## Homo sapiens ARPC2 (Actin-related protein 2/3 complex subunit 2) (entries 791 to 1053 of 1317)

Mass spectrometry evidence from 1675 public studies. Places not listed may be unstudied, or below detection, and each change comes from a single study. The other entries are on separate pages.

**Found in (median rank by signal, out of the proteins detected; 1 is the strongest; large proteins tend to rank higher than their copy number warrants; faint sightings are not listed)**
* CHP-212 cells — no. 670 of 1900 (1 study)
* CFPAC-1 cells — no. 720 of 2200 (2 studies, 620 to 810)
* left ventricle myocardium — no. 800 of 2700 (2 studies, 720 to 880)
* primary hepatocytes — no. 1100 of 4900 (3 studies, 1000 to 1300)
* HaCaT cells (Homo sapiens with Human alphaherpesvirus 1) — no. 1200 of 5800 (1 study)
* skull — no. 1000 of 4200 (2 studies, 300 to 1700)
* HSC-6 cells — no. 880 of 3200 (1 study)
* neural stem cell spheroids — no. 810 of 2600 (1 study)
* myocardium — no. 840 of 2800 (1 study)
* differentiated neurons — no. 900 of 3200 (1 study)
* H460 cells — no. 1100 of 4800 (2 studies, 840 to 1400)
* vagina (microbial community with Homo sapiens) — no. 360 of 520 (1 study)
* tumor — no. 1300 of 6200 (1 study)
* Patu-T cells — no. 840 of 2800 (1 study)
* WM-266-4 cells — no. 800 of 2500 (1 study)
* prostate tumor xenograft — no. 620 of 1500 (1 study)
* outer annulus fibrosus — no. 630 of 1500 (1 study)
* HPDE cells — no. 820 of 2500 (1 study)
* HD-MB03 cells — no. 1100 of 4300 (2 studies, 810 to 1300)
* temporal lobe — no. 1000 of 3800 (1 study)
* AML blasts — no. 1200 of 5800 (2 studies, 240 to 2200)
* embryoid bodies — no. 1400 of 7200 (1 study)
* alveoli — no. 620 of 1400 (1 study)
* frontal lobe — no. 900 of 3000 (1 study)
* kidney tubules — no. 1200 of 5000 (1 study)
* Huh7 cells (Homo sapiens with Zika virus) — no. 710 of 1800 (1 study)
* SK-BR-3 cells — no. 1300 of 5600 (3 studies, 330 to 2300)
* HMC3 cells — no. 1500 of 8100 (2 studies, 530 to 2500)
* seminal vesicle — no. 720 of 1800 (1 study)
* testicular peritubular cells — no. 860 of 2600 (2 studies, 760 to 960)
* CHME3 cells — no. 1000 of 3800 (1 study)
* soleus muscle — no. 1200 of 4700 (2 studies, 870 to 1500)
* spleen — no. 980 of 3200 (1 study)
* 3D intestinal model — no. 570 of 1100 (1 study)
* ileal surface epithelium — no. 560 of 1100 (1 study)
* glioblastoma stem cells — no. 940 of 2900 (2 studies, 530 to 1400)
* H226 cells — no. 980 of 3100 (1 study)
* small airway — no. 910 of 2600 (1 study)
* C-33 A cells — no. 660 of 1400 (1 study)
* tubulointerstitium — no. 640 of 1300 (1 study)
* occipital cortex — no. 1100 of 3800 (1 study)
* SK-N-BE(2)-C cells — no. 1200 of 4700 (1 study)
* 92-1 cells — no. 970 of 2900 (1 study)
* appendix — no. 820 of 2000 (1 study)
* amniotic fluid cells — no. 770 of 1800 (3 studies, 370 to 880)
* EBC-1 cells — no. 1300 of 5000 (2 studies, 1100 to 1500)
* H1975 cells — no. 1000 of 3000 (1 study)
* HGEK-16 gingival keratinocytes (Homo sapiens with Aggregatibacter aphrophilus with Aggregatibacter actinomycetemcomitans) — no. 1100 of 3300 (1 study)
* heart — no. 970 of 2800 (5 studies, 650 to 1400)
* COR-L24 cells — no. 1700 of 8500 (1 study)
* testis — no. 1200 of 3900 (2 studies, 940 to 1400)
* iPSC-derived neural stem cells (Homo sapiens with Zika virus) — no. 720 of 1500 (1 study)
* HGEK-16 gingival keratinocytes — no. 1000 of 3100 (1 study)
* HGEK-16 gingival keratinocytes (Homo sapiens with Aggregatibacter aphrophilus) — no. 1100 of 3300 (1 study)
* BPH1 cells — no. 750 of 1600 (1 study)
* RPMI-8226 cells — no. 1500 of 6200 (2 studies, 770 to 2200)
* sperm — no. 1100 of 3200 (8 studies, middle half 840 to 1100)
* HGEK-16 gingival keratinocytes (Homo sapiens with Aggregatibacter actinomycetemcomitans) — no. 1100 of 3300 (1 study)
* KYSE-270 cells — no. 1700 of 8300 (1 study)
* HEL cells — no. 1400 of 5500 (1 study)
* right ventricle myocardium — no. 990 of 2600 (1 study)
* sweat — no. 590 of 920 (2 studies)
* metastatic tumor — no. 900 of 2100 (1 study)
* SiHa cells — no. 750 of 1400 (1 study)
* 3D intestinal model (Homo sapiens with Entamoeba histolytica) — no. 700 of 1200 (1 study)
* MO3.13 cells — no. 860 of 1800 (4 studies, 290 to 910)
* follicular fluid — no. 630 of 980 (1 study)
* SCC-25 cells — no. 1200 of 3300 (1 study)
* diffuse intrinsic pontine glioma cells — no. 1000 of 2600 (1 study)
* HepaRG cells — no. 960 of 2200 (3 studies, 810 to 1100)
* motor cortex — no. 1100 of 3000 (1 study)
* SW480 and SW620 cells — no. 1300 of 3700 (1 study)
* blood serum — no. 760 of 1300 (1 study)
* PEO1 cells — no. 1700 of 6300 (1 study)
* SK-MEL-239 cells — no. 1400 of 4700 (1 study)
* JJN-3 cells — no. 2000 of 8400 (1 study)
* reticulocytes — no. 730 of 1200 (1 study)
* Expi293F cells — no. 1300 of 3400 (1 study)
* H1944 cells — no. 1200 of 2700 (1 study)
* Huh7 cells (Homo sapiens with Poliovirus) — no. 960 of 1800 (1 study)
* medulla oblongata — no. 1200 of 2900 (1 study)
* Huh7 cells (Homo sapiens with Dengue virus) — no. 970 of 1800 (1 study)
* skeletal muscle fibers — no. 1100 of 2400 (3 studies, 850 to 1700)
* intestine — no. 1100 of 2400 (2 studies)
* IMR-32 cells — no. 1300 of 3200 (1 study)
* brainstem organoids — no. 1300 of 3000 (1 study)
* left atrial appendage — no. 1100 of 2200 (1 study)
* RC-K8 cells — no. 2100 of 7800 (1 study)
* BeWo b30 cells — no. 1500 of 4000 (1 study)
* lung airway cells — no. 930 of 1500 (1 study)
* D283 Med cells — no. 2400 of 9600 (1 study)
* thyroid — no. 1100 of 1900 (3 studies, 480 to 1100)
* naive pluripotent stem cells — no. 1700 of 4300 (1 study)
* skeletal muscle — no. 1400 of 3100 (8 studies, middle half 900 to 1500)
* LNCaP-abl cells — no. 1100 of 1900 (1 study)
* iPSC-derived neural stem cells — no. 1000 of 1500 (1 study)
* melanoma tumor — no. 1400 of 2700 (1 study)
* OV231 cells — no. 2200 of 7200 (1 study)
* KMS-34 cells — no. 1800 of 4700 (1 study)
* 1411H cells — no. 1200 of 2100 (1 study)
* iPSC-derived neural stem cells (Homo sapiens with Dengue virus) — no. 1000 of 1500 (1 study)
* HCT-15 cells — no. 2100 of 5900 (2 studies, 550 to 3700)
* bone marrow reticulocytes — no. 1200 of 1700 (1 study)
* urine — no. 1400 of 2200 (3 studies, 510 to 1500)
* NCI-H929 cells — no. 2700 of 8500 (1 study)
* imBMEP-A cells — no. 1900 of 3500 (1 study)
* adrenal medulla — no. 1600 of 2400 (1 study)
* epithelial cells — no. 1700 of 2900 (1 study)
* VL-17A cells — no. 2600 of 6100 (1 study)
* intracellular in epithelial cells (Pseudomonas aeruginosa with Homo sapiens) — no. 2400 of 4200 (1 study)
* MCF7-TR cells — no. 2100 of 3100 (1 study)
* hippocampal graft (Homo sapiens with Mus musculus) — no. 3800 of 7600 (1 study)

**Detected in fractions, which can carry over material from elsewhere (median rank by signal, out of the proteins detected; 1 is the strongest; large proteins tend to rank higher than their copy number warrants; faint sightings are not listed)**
* MOLM-13 cells, mitochondria — no. 35 of 2100 (1 study)
* neutrophils, cytosol — no. 48 of 1500 (1 study)
* platelets, extracellular vesicles — no. 48 of 810 (1 study)
* HUVEC, culture medium — no. 110 of 3100 (1 study)
* THP-1 cells, culture medium — no. 100 of 2000 (1 study)
* MT-2 cells, culture medium (Homo sapiens with human T-lymphotropic virus 1) — no. 69 of 830 (1 study)
* PLB-985 cells, extracellular vesicles — no. 100 of 1500 (1 study)
* PLB-985 cells, extracellular vesicles (Homo sapiens with Aspergillus fumigatus) — no. 100 of 1500 (1 study)
* A549 cells, early endosomes (Homo sapiens with Influenza A virus) — no. 230 of 7400 (1 study)
* BEAS-2B cells, nucleus — no. 180 of 3600 (1 study)
* MHCCLM3 cells, extracellular vesicles — no. 120 of 1500 (1 study)
* foreskin fibroblasts, nucleus — no. 210 of 4500 (1 study)
* IMR-90 cells, soluble fraction — no. 270 of 7100 (1 study)
* monocyte-derived macrophages, culture medium — no. 98 of 930 (1 study)
* CD4+ T cells, extracellular vesicles — no. 100 of 1000 (1 study)
* mesenchymal stromal cells, extracellular vesicles — no. 150 of 2200 (1 study)
* engineered vascular tissue, ECM-enriched extract (guanidine) — no. 310 of 7800 (1 study)
* bronchoalveolar lavage fluid, depleted of abundant proteins — no. 140 of 1700 (1 study)
* fibroblasts, mitochondria-enriched membranes — no. 190 of 3100 (1 study)
* LS1034 cells, culture medium — no. 270 of 5700 (1 study)
* MOLM-14 cells, extracellular vesicles — no. 190 of 2800 (1 study)
* keratinocytes, integrin adhesion complexes — no. 140 of 1500 (1 study)
* PANC-1 cells, extracellular vesicles — no. 180 of 2500 (1 study)
* lung, soluble fraction — no. 170 of 2300 (1 study)
* MHCC97L cells, extracellular vesicles — no. 140 of 1500 (1 study)
* ASC52telo cells, extracellular vesicles — no. 230 of 3700 (1 study)
* platelets, secretome — no. 170 of 1900 (1 study)
* MDA-MB-231 cells, cytosol — no. 260 of 4200 (1 study)
* engineered vascular tissue, soluble extract — no. 360 of 8100 (1 study)
* A549 cells, late endosomes (Homo sapiens with Influenza A virus) — no. 350 of 7200 (1 study)
* RPE-1 cells, cell-derived extracellular matrix — no. 140 of 1200 (1 study)
* HUVEC, extracellular vesicles (Homo sapiens with Zika virus) — no. 110 of 660 (1 study)
* brain microvascular endothelial cells, extracellular vesicles — no. 190 of 2200 (2 studies, 180 to 210)
* MIA PaCa-2 cells, soluble fraction — no. 180 of 2000 (1 study)
* iPSC-derived cardiac fibroblast matrix, decellularized extracellular matrix — no. 320 of 5700 (1 study)
* regulatory T cells, extracellular vesicles — no. 120 of 840 (1 study)
* U937 cells, culture medium — no. 200 of 2100 (1 study)
* CD8+ T cells, extracellular vesicles — no. 110 of 580 (1 study)
* prefrontal cortex, small extracellular vesicles — no. 100 of 510 (1 study)
* bronchial epithelial cells, mucus — no. 280 of 4000 (1 study)
* 3D bone model, culture medium — no. 220 of 2300 (1 study)
* spinal cord, synaptoneurosomes — no. 340 of 5500 (1 study)
* KE-37 cells, centrosomes — no. 260 of 3000 (1 study)
* MCF10A cells, extracellular vesicles — no. 170 of 1300 (2 studies, 140 to 200)
* appendix, lysosome-enriched fraction — no. 220 of 2100 (1 study)
* THP-1 macrophages, culture medium — no. 170 of 1200 (3 studies, 120 to 170)
* natural killer cells, extracellular vesicles — no. 130 of 700 (1 study)
* salivary pellicle, 3-min pellicle — no. 110 of 470 (1 study)
* blood plasma, depleted of abundant proteins — no. 230 of 2200 (4 studies, 97 to 570)
* angular gyrus, Sarkosyl-soluble fraction — no. 320 of 4000 (1 study)
* pancreatic cancer cell lines, culture medium — no. 330 of 4100 (1 study)
* nasal epithelial cells, mucus — no. 320 of 4000 (1 study)
* HL-60 cells, SMA-resistant membranes — no. 190 of 1400 (1 study)
* gastric mucus, mucus — no. 160 of 970 (1 study)
* hemodialysis filter membrane eluate, eluate — no. 170 of 1000 (1 study)
* cancer-associated fibroblasts, culture medium — no. 330 of 4100 (1 study)
* lung cancer cell lines, culture medium — no. 340 of 4100 (1 study)
* MEG-01 cells, secretome — no. 260 of 2300 (1 study)
* H1650 cells, culture medium — no. 140 of 730 (1 study)
* keratinocytes, culture medium — no. 220 of 1600 (1 study)
* wound fluid, peptide fraction (<30 kDa filtrate) — no. 160 of 840 (1 study)
* activated naive B cells, organelles — no. 120 of 470 (1 study)
* IMR-90 cells, insoluble fraction — no. 470 of 7300 (1 study)
* endometrial stromal cells, culture medium — no. 140 of 620 (1 study)
* brain white matter, myelin — no. 370 of 4600 (1 study)
* spinal microtissues, culture medium — no. 160 of 830 (1 study)
* cerebral cortex, synaptoneurosomes — no. 420 of 5400 (1 study)
* Huh7 cells, cytoplasm — no. 440 of 5700 (1 study)
* dental pulp stem cells, culture medium — no. 280 of 2300 (1 study)
* iPSC-derived astrocytes, culture medium — no. 330 of 3100 (1 study)
* virions (Human betaherpesvirus 5 with Homo sapiens) — no. 280 of 2300 (2 studies, 170 to 390)
* MDA-MB-468 cells, culture medium — no. 290 of 2400 (1 study)
* foreskin fibroblasts, cytoplasm — no. 450 of 5900 (1 study)
* HBEC34-KT cells, culture medium — no. 420 of 5000 (1 study)
* HIPEC cells, extracellular vesicles — no. 280 of 2200 (1 study)
* saliva, extracellular vesicles — no. 200 of 1100 (1 study)
* RKO cells, culture medium — no. 280 of 2200 (1 study)
* activated naive B cells, cytoplasm — no. 140 of 560 (1 study)
* colorectal cancer cell lines, culture medium — no. 390 of 4100 (1 study)
* fibroblasts, cytosol (Homo sapiens with Murine respirovirus) — no. 470 of 5900 (1 study)
* white matter, extracellular vesicles — no. 360 of 3500 (1 study)
* fibroblasts, cytosol — no. 480 of 6100 (1 study)
* stem cells from human exfoliated deciduous teeth, culture medium — no. 290 of 2100 (1 study)
* BEAS-2B cells, cytoplasm — no. 390 of 3800 (1 study)
* glioblastoma cells, culture medium — no. 310 of 2300 (2 studies, 260 to 350)
* umbilical vein endothelial cells, mitochondria — no. 340 of 2900 (1 study)
* brain microvascular endothelial cells, culture medium — no. 260 of 1700 (1 study)
* myotubes, culture medium — no. 320 of 2500 (1 study)
* RT4 cells, amyloid fraction — no. 230 of 1300 (1 study)
* PC-3 cells, extracellular vesicles — no. 390 of 3600 (1 study)
* fibroblasts, culture medium — no. 270 of 1700 (1 study)
* aorta, heparin cation exchange peak — no. 280 of 1900 (1 study)
* JEG-3 cells, extracellular vesicles (Homo sapiens with Zika virus) — no. 260 of 1600 (1 study)
* Caco-2 cells, extracellular vesicles — no. 270 of 1700 (1 study)
* skin, cellular extract — no. 260 of 1500 (1 study)
* HT-29 cells, extracellular vesicles — no. 320 of 2300 (1 study)
* BJ fibroblasts, protein aggregates — no. 260 of 1500 (1 study)
* MCF-7 cells, extracellular vesicles — no. 310 of 2100 (3 studies, 210 to 480)
* MCF7 cells, membrane and organelle fraction — no. 290 of 1800 (1 study)
* HIPEC cells, extracellular vesicles (Homo sapiens with Human betaherpesvirus 5) — no. 320 of 2300 (1 study)
* COLO 205 cells, extracellular vesicles — no. 310 of 2100 (1 study)
* pancreatic stellate cells, culture medium — no. 310 of 2100 (1 study)
* circulating angiogenic cells, culture medium — no. 230 of 1100 (1 study)
* iPSC-derived motor neurons, synaptosomes — no. 390 of 3300 (1 study)
* HT-29 cells, culture medium — no. 320 of 2200 (1 study)
* PANC-1 cells, culture medium — no. 360 of 2800 (1 study)
* SW480 cells, culture medium — no. 410 of 3700 (2 studies, 260 to 570)
* H1975 cells, culture medium — no. 240 of 1200 (1 study)
* H1703 cells, culture medium — no. 230 of 1100 (1 study)
* H522 cells, culture medium — no. 240 of 1300 (1 study)
* HEK293T cells, microsomes — no. 560 of 6400 (1 study)
* MDA-MB-231 cells, culture medium — no. 360 of 2700 (3 studies, 320 to 560)
* cancer-associated myofibroblasts, culture medium — no. 230 of 1000 (1 study)
* SW1573 cells, culture medium — no. 220 of 970 (1 study)
* JEG-3 cells, extracellular vesicles — no. 290 of 1600 (1 study)
* ARPE-19 cells, early endosomes — no. 360 of 2600 (1 study)
* ascites, extracellular vesicles — no. 390 of 2900 (1 study)
* BLaER1 cells, chromatin — no. 500 of 4800 (1 study)
* blood plasma, extracellular vesicles — no. 250 of 1200 (6 studies, 210 to 330)
* aorta, anion exchange late peak — no. 250 of 1200 (1 study)
* COLO 205 cells, culture medium — no. 350 of 2200 (1 study)
* AC16 cells, extracellular vesicles — no. 340 of 2000 (1 study)
* pancreatic ductal adenocarcinoma cells, secretome — no. 420 of 3100 (1 study)
* primary NK cells, extracellular vesicles — no. 320 of 1700 (1 study)
* umbilical vein endothelial cells, mitochondria (Homo sapiens with Acinetobacter baumannii) — no. 390 of 2600 (1 study)
* liver, low-speed pellet — no. 460 of 3600 (1 study)
* LoVo cells, culture medium — no. 360 of 2100 (1 study)
* fibroblasts, organelles (Homo sapiens with Murine respirovirus) — no. 630 of 6700 (1 study)
* fibroblasts, organelles — no. 640 of 6700 (1 study)
* leukocyte- and platelet-rich fibrin, culture medium — no. 240 of 900 (1 study)
* WI-26 fibroblasts, culture medium — no. 350 of 2000 (1 study)
* aorta, whole extract — no. 280 of 1200 (1 study)
* HEK293F cells, sucrose cushion pellet — no. 360 of 2000 (1 study)
* LNCaP cells, extracellular vesicles — no. 500 of 3800 (1 study)
* adipocytes, culture medium — no. 320 of 1600 (1 study)
* U2OS cells, mitochondrial membranes — no. 480 of 3600 (1 study)
* BxPC-3 cells, culture medium — no. 410 of 2600 (1 study)
* trophectoderm stem cells, extracellular vesicles — no. 390 of 2300 (1 study)
* cerebral cortex, sarkosyl-insoluble fraction — no. 350 of 1800 (1 study)
* carotid atherosclerotic plaque, extracellular vesicles — no. 270 of 1100 (1 study)
* bone marrow mesenchymal stromal cells, culture medium — no. 370 of 1900 (1 study)
* kidney organoids, cellular fraction — no. 540 of 4100 (1 study)
* Jurkat cells, extracellular vesicles — no. 540 of 4100 (2 studies, 520 to 560)
* kidney organoids, extracellular matrix — no. 500 of 3500 (1 study)
* iPSC-derived cardiomyocytes, culture medium — no. 330 of 1500 (1 study)
* endometrial tumor, extracellular vesicles — no. 260 of 900 (1 study)
* adipose-derived mesenchymal stromal cells, culture medium — no. 250 of 880 (3 studies, 220 to 340)
* HPDE cells, culture medium — no. 380 of 2000 (1 study)
* brain, total lysate — no. 280 of 1100 (1 study)
* cerebral cortex, microvessels — no. 670 of 6100 (1 study)
* breast fibroblasts, extracellular vesicles — no. 290 of 1100 (1 study)